STX16-NPEPL1 (Syntaxin-16) in Homo sapiens

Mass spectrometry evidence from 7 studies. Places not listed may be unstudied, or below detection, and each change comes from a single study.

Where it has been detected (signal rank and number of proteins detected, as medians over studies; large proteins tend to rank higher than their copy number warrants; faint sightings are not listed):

gingival fibroblasts (Homo sapiens with Human alphaherpesvirus 1); rank 2800 of 5200 (1 study)
Hs 578T cells; rank 3000 of 5800 (1 study)
prefrontal cortex; rank 4200 of 8500 (1 study)
breast tumor; rank 4000 of 6700 (1 study)
K562 cells; rank 4900 of 8100 (1 study)
NALM-6 cells; rank 5000 of 8100 (1 study)
urothelial cells; rank 4800 of 7500 (1 study)
urothelial cells (Homo sapiens with BK polyomavirus); rank 4900 of 7500 (1 study)
MDA-MB-231 cells; rank 4600 of 6600 (1 study)
renal proximal tubular epithelial cells; rank 5000 of 7500 (1 study)
renal proximal tubular epithelial cells (Homo sapiens with BK polyomavirus); rank 5100 of 7500 (1 study)
HCT116 cells; rank 5800 of 8300 (1 study)

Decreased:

HSV-1 infection 36 h vs 0 h [human gingival fibroblasts cultured in vitro]: 2-fold (n=3)
HSV-1 infection 72 h vs 0 h [human gingival fibroblasts cultured in vitro]: 1.7-fold (n=3)